== eno1, phosphopyruvate hydratase in Xenopus tropicalis ==

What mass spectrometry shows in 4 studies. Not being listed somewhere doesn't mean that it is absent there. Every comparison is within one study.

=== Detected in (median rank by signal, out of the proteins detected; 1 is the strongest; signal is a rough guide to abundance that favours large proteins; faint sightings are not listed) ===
embryo [no. 6 of 1900 (1 study)]
toe tip with claw [no. 20 of 2100 (1 study)]
toe tip [no. 91 of 2300 (1 study)]
back skin [no. 87 of 2100 (1 study)]
stratum corneum [no. 71 of 290 (1 study)]

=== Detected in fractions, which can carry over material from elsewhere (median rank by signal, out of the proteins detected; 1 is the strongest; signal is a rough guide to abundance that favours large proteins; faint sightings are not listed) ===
skin, stratum corneum [no. 65 of 1200 (1 study)]

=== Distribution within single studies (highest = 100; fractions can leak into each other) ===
toe tip with claw 100, back skin 30, toe tip 23

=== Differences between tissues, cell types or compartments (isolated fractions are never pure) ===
clawed inner toe tips vs back skin, in Xenopus tropicalis: 3.4× higher (n=3)